## TG 14:0_28:0

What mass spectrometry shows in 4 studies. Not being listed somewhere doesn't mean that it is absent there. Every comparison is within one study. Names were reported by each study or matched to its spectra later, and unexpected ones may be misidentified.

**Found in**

• blood plasma (Homo sapiens) | 2 studies
• MCF-7 cells (Homo sapiens) | 1 study
• T-47D cells (Homo sapiens) | 1 study
• liver (Mus musculus) | 1 study

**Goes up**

• giredestrant (1 nM, 7 days) vs DMSO [human MCF-7 breast cancer cells]: 2.6× (n=4)
• giredestrant plus palbociclib (7 days) vs DMSO [human MCF-7 breast cancer cells]: 6.1× (n=4)

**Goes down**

• giredestrant (1 nM, 7 days) vs DMSO [human T-47D breast cancer cells]: 1.7× (n=4)
• palbociclib (200 nM, 7 days) vs DMSO [human T-47D breast cancer cells]: 1.9× (n=4)